Title: Acyl-CoA thioesterase 8 (ACOT8), Chlorocebus sabaeus

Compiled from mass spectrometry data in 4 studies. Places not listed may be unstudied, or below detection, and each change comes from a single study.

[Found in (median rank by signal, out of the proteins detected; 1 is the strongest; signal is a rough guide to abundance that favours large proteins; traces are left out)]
- COS-7 cells  #1500 of 7900 (1 study)
- Vero E6 cells (Chlorocebus sabaeus with Severe acute respiratory syndrome coronavirus 2)  #2500 of 4400 (3 studies, 1700 to 3600)
- Vero E6 cells  #2700 of 5100 (2 studies, 1600 to 3800)